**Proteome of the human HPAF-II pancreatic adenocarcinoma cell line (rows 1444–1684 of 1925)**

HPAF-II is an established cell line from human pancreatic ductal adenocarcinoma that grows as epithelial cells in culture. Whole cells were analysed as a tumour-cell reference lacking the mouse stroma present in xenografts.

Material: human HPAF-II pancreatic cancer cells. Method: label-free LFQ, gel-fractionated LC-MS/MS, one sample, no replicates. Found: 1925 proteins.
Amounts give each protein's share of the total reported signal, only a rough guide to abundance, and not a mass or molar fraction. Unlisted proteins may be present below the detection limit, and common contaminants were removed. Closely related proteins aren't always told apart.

1444. NUDT2, Bis(5'-nucleosyl)-tetraphosphatase [asymmetrical] [25 ppm]
1445. GALK1, Galactokinase [25 ppm]
1446. GOLGA5, Golgin subfamily A member 5 [25 ppm]
1447. EXOSC10, Exosome complex component 10 [25 ppm]
1448. TMEM126A, Transmembrane protein 126A [25 ppm]
1449. IQGAP3, Ras GTPase-activating-like protein IQGAP3 [25 ppm]
1450. AGRN, Agrin [25 ppm]
1451. MPI, Mannose-6-phosphate isomerase [25 ppm]
1452. SEC16A, Protein transport protein Sec16A [25 ppm]
1453. TSPAN8, Tetraspanin-8 [25 ppm]
1454. ZMYND8, MYND-type zinc finger-containing chromatin reader ZMYND8 [25 ppm]
1455. VAC14, Protein VAC14 homolog [25 ppm]
1456. TRIP12, E3 ubiquitin-protein ligase TRIP12 [25 ppm]
1457. CYP24A1, 1,25-dihydroxyvitamin D(3) 24-hydroxylase, mitochondrial [25 ppm]
1458. STRN, Striatin [25 ppm]
1459. GPX4, Phospholipid hydroperoxide glutathione peroxidase GPX4 [25 ppm]
1460. TOR1AIP2, Torsin-1A-interacting protein 2 [25 ppm]
1461. PRTFDC1, Phosphoribosyltransferase domain-containing protein 1 [25 ppm]
1462. NCSTN, Nicastrin [25 ppm]
1463. CUL2, Cullin-2 [25 ppm]
1464. TACC2, Transforming acidic coiled-coil-containing protein 2 [25 ppm]
1465. SLC67A1, Solute carrier family 67 member A1 [25 ppm]
1466. PTER, N-acetyltaurine hydrolase [24 ppm]
1467. COMMD3, COMM domain-containing protein 3 [24 ppm]
1468. DMAC2L, ATP synthase subunit s, mitochondrial [24 ppm]
1469. DERA, Deoxyribose-phosphate aldolase [24 ppm]
1470. PIP4K2C, Phosphatidylinositol 5-phosphate 4-kinase type-2 gamma [24 ppm]
1471. SSU72, RNA polymerase II subunit A C-terminal domain phosphatase SSU72 [24 ppm]
1472. MALSU1, Mitochondrial assembly of ribosomal large subunit protein 1 [24 ppm]
1473. SACM1L, Phosphatidylinositol-3-phosphatase SAC1 [24 ppm]
1474. FKBP5, Peptidyl-prolyl cis-trans isomerase FKBP5 [24 ppm]
1475. HGS, Hepatocyte growth factor-regulated tyrosine kinase substrate [23 ppm]
1476. SAMHD1, Deoxynucleoside triphosphate triphosphohydrolase SAMHD1 [23 ppm]
1477. DFFA, DNA fragmentation factor subunit alpha [23 ppm]
1478. PDIA5, Protein disulfide-isomerase A5 [23 ppm]
1479. LARP4, La-related protein 4 [23 ppm]
1480. GORASP2, Golgi reassembly-stacking protein 2 [23 ppm]
1481. GNA11, Guanine nucleotide-binding protein subunit alpha-11 [23 ppm]
1482. GCLM, Glutamate--cysteine ligase regulatory subunit [23 ppm]
1483. GALNT3, Polypeptide N-acetylgalactosaminyltransferase 3 [23 ppm]
1484. PLOD2, Procollagen-lysine,2-oxoglutarate 5-dioxygenase 2 [23 ppm]
1485. SGTA, Small glutamine-rich tetratricopeptide repeat-containing protein alpha [23 ppm]
1486. DHRS7, Dehydrogenase/reductase SDR family member 7 [23 ppm]
1487. MRPL37, Large ribosomal subunit protein mL37 [23 ppm]
1488. AAMP, Angio-associated migratory cell protein [23 ppm]
1489. ALAD, Delta-aminolevulinic acid dehydratase [23 ppm]
1490. TMX3, Protein disulfide-isomerase TMX3 [23 ppm]
1491. NPLOC4, Nuclear protein localization protein 4 homolog [23 ppm]
1492. RPP30, Ribonuclease P protein subunit p30 [23 ppm]
1493. MYBBP1A, Myb-binding protein 1A [23 ppm]
1494. BCAT2, Branched-chain-amino-acid aminotransferase, mitochondrial [22 ppm]
1495. BNIP1, Vesicle transport protein SEC20 [22 ppm]
1496. STAT2, Signal transducer and activator of transcription 2 [22 ppm]
1497. SAFB2, Scaffold attachment factor B2 [22 ppm]
1498. ARMC10, Armadillo repeat-containing protein 10 [22 ppm]
1499. FLOT1, Flotillin-1 [22 ppm]
1500. EXOC4, Exocyst complex component 4 [22 ppm]
1501. AKT1, RAC-alpha serine/threonine-protein kinase [22 ppm]
1502. UBXN1, UBX domain-containing protein 1 [22 ppm]
1503. TBL3, Transducin beta-like protein 3 [22 ppm]
1504. ESYT2, Extended synaptotagmin-2 [21 ppm]
1505. PLEKHA6, Pleckstrin homology domain-containing family A member 6 [21 ppm]
1506. PYCR2, Pyrroline-5-carboxylate reductase 2 [21 ppm]
1507. SPIN1, Spindlin-1 [21 ppm]
1508. MMUT, Methylmalonyl-CoA mutase, mitochondrial [21 ppm]
1509. TP53BP1, TP53-binding protein 1 [21 ppm]
1510. SEC23B, Protein transport protein Sec23B [21 ppm]
1511. STEAP1, STEAP1 protein [21 ppm]
1512. AKR1C1, Aldo-keto reductase family 1 member C1 [21 ppm]
1513. SCAMP3, Secretory carrier-associated membrane protein 3 [21 ppm]
1514. PPP6R3, Serine/threonine-protein phosphatase 6 regulatory subunit 3 [21 ppm]
1515. BDH2, Dehydrogenase/reductase SDR family member 6 [21 ppm]
1516. OSBPL9, Oxysterol-binding protein-related protein 9 [21 ppm]
1517. CPT1A, Carnitine O-palmitoyltransferase 1, liver isoform [21 ppm]
1518. ILVBL, 2-hydroxyacyl-CoA lyase 2 [21 ppm]
1519. TMEM70, Transmembrane protein 70, mitochondrial [21 ppm]
1520. SMN1, Survival motor neuron protein [21 ppm]
1521. UBXN7, UBX domain-containing protein 7 [20 ppm]
1522. PC, Pyruvate carboxylase, mitochondrial [20 ppm]
1523. CDK11B/CDK11A, Cyclin-dependent kinase 11B [20 ppm]
1524. SMC2, Structural maintenance of chromosomes protein 2 [20 ppm]
1525. AFG2A, ATPase family gene 2 protein homolog A [20 ppm]
1526. PGP, Glycerol-3-phosphate phosphatase [20 ppm]
1527. DST, Dystonin [20 ppm]
1528. NRBP1, Nuclear receptor-binding protein [20 ppm]
1529. TAOK3, Serine/threonine-protein kinase TAO3 [20 ppm]
1530. PTPN23, Tyrosine-protein phosphatase non-receptor type 23 [20 ppm]
1531. TMBIM1, Protein lifeguard 3 [20 ppm]
1532. TMEM165, Putative divalent cation/proton antiporter TMEM165 [20 ppm]
1533. ACP6, Lysophosphatidic acid phosphatase type 6 [20 ppm]
1534. ATG5, Autophagy protein 5 [20 ppm]
1535. MSN, Moesin [20 ppm]
1536. SFT2D3, Vesicle transport protein SFT2C [19 ppm]
1537. ATG3, Ubiquitin-like-conjugating enzyme ATG3 [19 ppm]
1538. UACA, Uveal autoantigen with coiled-coil domains and ankyrin repeats [19 ppm]
1539. MARK2, Serine/threonine-protein kinase MARK2 [19 ppm]
1540. FIP1L1, Pre-mRNA 3'-end-processing factor FIP1 [19 ppm]
1541. ME2, NAD-dependent malic enzyme, mitochondrial [19 ppm]
1542. TIMM44, Mitochondrial import inner membrane translocase subunit TIM44 [19 ppm]
1543. HDDC2, 5'-deoxynucleotidase HDDC2 [19 ppm]
1544. NUP160, Nuclear pore complex protein Nup160 [19 ppm]
1545. PDS5B, Sister chromatid cohesion protein PDS5 homolog B [19 ppm]
1546. ABCC1, Multidrug resistance-associated protein 1 [19 ppm]
1547. MRPS31, Small ribosomal subunit protein mS31 [19 ppm]
1548. HDGFL2, Hepatoma-derived growth factor-related protein 2 [19 ppm]
1549. INPP1, Inositol polyphosphate 1-phosphatase [19 ppm]
1550. COMMD5, COMM domain-containing protein 5 [19 ppm]
1551. MAD1L1, Mitotic spindle assembly checkpoint protein MAD1 [19 ppm]
1552. COQ9, Ubiquinone biosynthesis protein COQ9, mitochondrial [19 ppm]
1553. SPC24, Kinetochore protein Spc24 [18 ppm]
1554. CASP6, Caspase-6 [18 ppm]
1555. THG1L, Probable tRNA(His) guanylyltransferase [18 ppm]
1556. GOLGA2, Golgin subfamily A member 2 [18 ppm]
1557. CPT2, Carnitine O-palmitoyltransferase 2, mitochondrial [18 ppm]
1558. CCDC51, Mitochondrial potassium channel [18 ppm]
1559. GUSB, Beta-glucuronidase [18 ppm]
1560. PSEN1, Presenilin-1 [18 ppm]
1561. ADPRS, ADP-ribosylhydrolase ARH3 [18 ppm]
1562. POP1, Ribonucleases P/MRP protein subunit POP1 [18 ppm]
1563. OPLAH, 5-oxoprolinase [18 ppm]
1564. ZC3H18, Zinc finger CCCH domain-containing protein 18 [18 ppm]
1565. CYB5R1, NADH-cytochrome b5 reductase 1 [18 ppm]
1566. PLAUR, Urokinase plasminogen activator surface receptor [18 ppm]
1567. UBLCP1, Ubiquitin-like domain-containing CTD phosphatase 1 [18 ppm]
1568. POGLUT3, Protein O-glucosyltransferase 3 [18 ppm]
1569. NIPSNAP3A, Protein NipSnap homolog 3A [18 ppm]
1570. TRADD, Tumor necrosis factor receptor type 1-associated DEATH domain protein [18 ppm]
1571. TRIOBP, TRIO and F-actin-binding protein [18 ppm]
1572. CDCP1, CUB domain-containing protein 1 [18 ppm]
1573. DBR1, Lariat debranching enzyme [18 ppm]
1574. NUP188, Nucleoporin NUP188 [18 ppm]
1575. DDX20, Probable ATP-dependent RNA helicase DDX20 [18 ppm]
1576. TAP1, Antigen peptide transporter 1 [18 ppm]
1577. RAD23A, UV excision repair protein RAD23 homolog A [18 ppm]
1578. PPFIA1/PPFIA2, Liprin-alpha-1 [18 ppm]
1579. ABR, Active breakpoint cluster region-related protein [18 ppm]
1580. RAB4B, Ras-related protein Rab-4B [17 ppm]
1581. EIF2B3, Translation initiation factor eIF2B subunit gamma [17 ppm]
1582. GCC2, GRIP and coiled-coil domain-containing protein 2 [17 ppm]
1583. SKIC2, Superkiller complex protein 2 [17 ppm]
1584. MPHOSPH10, U3 small nucleolar ribonucleoprotein protein MPP10 [17 ppm]
1585. NIFK, MKI67 FHA domain-interacting nucleolar phosphoprotein [17 ppm]
1586. FKBP15, FK506-binding protein 15 [17 ppm]
1587. YAF2, YY1-associated factor 2 [17 ppm]
1588. NAT10, RNA cytidine acetyltransferase [17 ppm]
1589. DMAC2, Distal membrane-arm assembly complex protein 2 [17 ppm]
1590. DNAJC3, DnaJ homolog subfamily C member 3 [17 ppm]
1591. WASHC5, WASH complex subunit 5 [17 ppm]
1592. MAOA, Amine oxidase [flavin-containing] A [17 ppm]
1593. LGALS9/LGALS9B/LGALS9C, Galectin-9 [17 ppm]
1594. SEC24D, Protein transport protein Sec24D [17 ppm]
1595. GFER, FAD-linked sulfhydryl oxidase ALR [17 ppm]
1596. TNIK, TRAF2 and NCK-interacting protein kinase [17 ppm]
1597. DYNC1LI1, Cytoplasmic dynein 1 light intermediate chain 1 [17 ppm]
1598. RPS6KA4, Ribosomal protein S6 kinase alpha-4 [17 ppm]
1599. RPAP3, RNA polymerase II-associated protein 3 [17 ppm]
1600. SCYL1, N-terminal kinase-like protein [17 ppm]
1601. GAK, Cyclin-G-associated kinase [17 ppm]
1602. METAP2, Methionine aminopeptidase 2 [17 ppm]
1603. MAFF, Transcription factor MafF [16 ppm]
1604. DHRS1, Dehydrogenase/reductase SDR family member 1 [16 ppm]
1605. MAN2A1/MAN2A2, Alpha-mannosidase 2 [16 ppm]
1606. ABCF1, ATP-binding cassette sub-family F member 1 [16 ppm]
1607. CTH, Cystathionine gamma-lyase [16 ppm]
1608. GLB1, Beta-galactosidase [16 ppm]
1609. NDUFA5, NADH dehydrogenase [ubiquinone] 1 alpha subcomplex subunit 5 [16 ppm]
1610. RELA, Transcription factor p65 [16 ppm]
1611. ACADS, Short-chain specific acyl-CoA dehydrogenase, mitochondrial [16 ppm]
1612. CSK, Tyrosine-protein kinase CSK [16 ppm]
1613. ASAH1, Acid ceramidase [16 ppm]
1614. ZMPSTE24, CAAX prenyl protease 1 homolog [16 ppm]
1615. TXNRD2, Thioredoxin reductase 2, mitochondrial [16 ppm]
1616. SPRY4, Protein sprouty homolog 4 [16 ppm]
1617. LRRC20, Leucine-rich repeat-containing protein 20 [16 ppm]
1618. SLC25A12, Electrogenic aspartate/glutamate antiporter SLC25A12, mitochondrial [16 ppm]
1619. GBE1, 1,4-alpha-glucan-branching enzyme [16 ppm]
1620. SCAF11, Protein SCAF11 [16 ppm]
1621. RTCA, RNA 3'-terminal phosphate cyclase [16 ppm]
1622. TMEM106B, Transmembrane protein 106B [16 ppm]
1623. NUDT15, Nucleotide triphosphate diphosphatase NUDT15 [16 ppm]
1624. MFAP1, Microfibrillar-associated protein 1 [16 ppm]
1625. SHTN1, Shootin-1 [16 ppm]
1626. SLC25A35, Solute carrier family 25 member 35 [16 ppm]
1627. CCDC9, Coiled-coil domain-containing protein 9 [16 ppm]
1628. MYO5C, Unconventional myosin-Vc [16 ppm]
1629. ADPGK, ADP-dependent glucokinase [15 ppm]
1630. GALNT2, Polypeptide N-acetylgalactosaminyltransferase 2 [15 ppm]
1631. PTPN6, Tyrosine-protein phosphatase non-receptor type 6 [15 ppm]
1632. PDS5A, Sister chromatid cohesion protein PDS5 homolog A [15 ppm]
1633. EXOC5, Exocyst complex component 5 [15 ppm]
1634. NUP98, Nuclear pore complex protein Nup98-Nup96 [15 ppm]
1635. BCKDHA, 2-oxoisovalerate dehydrogenase subunit alpha, mitochondrial [15 ppm]
1636. AGPAT5, 1-acyl-sn-glycerol-3-phosphate acyltransferase epsilon [15 ppm]
1637. DCUN1D5, DCN1-like protein 5 [15 ppm]
1638. COPG2, Coatomer subunit gamma-2 [15 ppm]
1639. GPD1L, Glycerol-3-phosphate dehydrogenase 1-like protein [15 ppm]
1640. ECE1, Endothelin-converting enzyme 1 [15 ppm]
1641. WDR36, WD repeat-containing protein 36 [15 ppm]
1642. ATXN2, Ataxin-2 [15 ppm]
1643. CTPS2, CTP synthase 2 [15 ppm]
1644. CPSF1, Cleavage and polyadenylation specificity factor subunit 1 [15 ppm]
1645. PARP14, Protein mono-ADP-ribosyltransferase PARP14 [15 ppm]
1646. FXR2, RNA-binding protein FXR2 [15 ppm]
1647. ERBIN, Erbin [15 ppm]
1648. TRIM47, E3 ubiquitin-protein ligase TRIM47 [15 ppm]
1649. PBRM1, Protein polybromo-1 [15 ppm]
1650. ATP6AP2, Renin receptor [15 ppm]
1651. NAA25, N-alpha-acetyltransferase 25, NatB auxiliary subunit [15 ppm]
1652. APP, Amyloid-beta precursor protein [15 ppm]
1653. IFT27, Intraflagellar transport protein 27 homolog [15 ppm]
1654. RASA1, Ras GTPase-activating protein 1 [15 ppm]
1655. CASP7, Caspase-7 [15 ppm]
1656. USP47, Ubiquitin carboxyl-terminal hydrolase 47 [15 ppm]
1657. NCOR2, Nuclear receptor corepressor 2 [15 ppm]
1658. NOL6, Nucleolar protein 6 [15 ppm]
1659. H1-5, Histone H1.5 [15 ppm]
1660. EIF2B5, Translation initiation factor eIF2B subunit epsilon [14 ppm]
1661. IGFBP6, Insulin-like growth factor-binding protein 6 [14 ppm]
1662. CLDN23, Claudin-23 [14 ppm]
1663. UBE2T, Ubiquitin-conjugating enzyme E2 T [14 ppm]
1664. P4HA1, Prolyl 4-hydroxylase subunit alpha-1 [14 ppm]
1665. NRDC, Nardilysin [14 ppm]
1666. PLAA, Phospholipase A-2-activating protein [14 ppm]
1667. GATD1, Glutamine amidotransferase-like class 1 domain-containing protein 1 [14 ppm]
1668. RANBP3, Ran-binding protein 3 [14 ppm]
1669. CERS2, Ceramide synthase 2 [14 ppm]
1670. BAD, Bcl2-associated agonist of cell death [14 ppm]
1671. ECPAS, Proteasome adapter and scaffold protein ECM29 [14 ppm]
1672. GEMIN6, Gem-associated protein 6 [14 ppm]
1673. AACS, Acetoacetyl-CoA synthetase [14 ppm]
1674. RPS6KA1, Ribosomal protein S6 kinase alpha-1 [14 ppm]
1675. ACAD8, Isobutyryl-CoA dehydrogenase, mitochondrial [14 ppm]
1676. STX5, Syntaxin-5 [13 ppm]
1677. APOBEC3C, DNA dC->dU-editing enzyme APOBEC-3C [13 ppm]
1678. RPL7L1, Ribosomal protein uL30-like [13 ppm]
1679. SRRM1, Serine/arginine repetitive matrix protein 1 [13 ppm]
1680. SNAPIN, SNARE-associated protein Snapin [13 ppm]
1681. CEMIP2, Cell surface hyaluronidase CEMIP2 [13 ppm]
1682. NKIRAS2, NF-kappa-B inhibitor-interacting Ras-like protein 2 [13 ppm]
1683. SLTM, SAFB-like transcription modulator [13 ppm]
1684. AFG3L2, Mitochondrial inner membrane m-AAA protease component AFG3L2 [13 ppm]